Streptomyces coelicolor SCO0617 (Probable phosphoketolase)

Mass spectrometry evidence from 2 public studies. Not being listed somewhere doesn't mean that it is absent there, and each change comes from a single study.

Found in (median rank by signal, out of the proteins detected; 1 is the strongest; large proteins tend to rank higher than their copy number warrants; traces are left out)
cultured cells: #860 of 1900 (1 study)

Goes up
mycelium of Streptomyces coelicolor M145 from batch fermentations; 41 h vs 29 h after inoculation (after vs before phosphate depletion): 7× (n=3)
mycelium of Streptomyces coelicolor M1152 from batch fermentations; 65 h vs 33 h after inoculation (after vs before phosphate depletion): 9.6× (n=3)
Streptomyces coelicolor colonies grown on SFM agar; strain 8H1B vs wild type: 3.2× (n=3)
Streptomyces coelicolor colonies grown on SFM agar; strain 9H1B vs wild type: 4.4× (n=3)